## A0A287UFC3 – TPPII domain-containing protein, Hordeum vulgare

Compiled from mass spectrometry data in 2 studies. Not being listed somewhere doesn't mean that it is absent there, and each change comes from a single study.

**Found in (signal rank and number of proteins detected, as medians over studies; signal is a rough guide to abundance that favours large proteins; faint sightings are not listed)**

  root: rank 600 of 1900 (1 study)
  shoot: rank 1100 of 1800 (1 study)
  root tip: rank 1700 of 3900 (1 study)

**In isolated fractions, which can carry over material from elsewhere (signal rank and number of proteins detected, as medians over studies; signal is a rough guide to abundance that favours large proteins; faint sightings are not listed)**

  root tip, chromosome-depleted fraction: rank 1100 of 4200 (1 study)